Title: Cer 16:1;O2/23:0

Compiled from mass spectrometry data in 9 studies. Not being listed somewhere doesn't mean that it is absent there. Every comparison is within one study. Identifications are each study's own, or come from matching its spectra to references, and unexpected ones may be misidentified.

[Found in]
* blood plasma (Homo sapiens)  3 studies
* dried blood spots (Homo sapiens)  1 study
* blood serum (Homo sapiens)  1 study
* feces (Homo sapiens)  1 study
* MIA PaCa-2 cells (Homo sapiens)  1 study
* PANC-1 cells (Homo sapiens)  1 study
* blood (Homo sapiens)  1 study
* HT-1080 cells (Homo sapiens)  1 study
* blood plasma (Mus musculus)  1 study